LOC_Os12g16410 – Isoflavone reductase, putative, expressed, Oryza sativa

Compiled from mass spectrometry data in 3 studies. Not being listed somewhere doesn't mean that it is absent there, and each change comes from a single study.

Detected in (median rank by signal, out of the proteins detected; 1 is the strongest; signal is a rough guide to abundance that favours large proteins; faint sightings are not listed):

leaf (Oryza sativa with Magnaporthe oryzae): rank 300 of 2300 (1 study)
leaf: rank 940 of 4500 (2 studies, 490 to 1400)
shoot: rank 1100 of 4300 (1 study)
shoot (Oryza sativa with Rhizoctonia solani): rank 1200 of 4300 (1 study)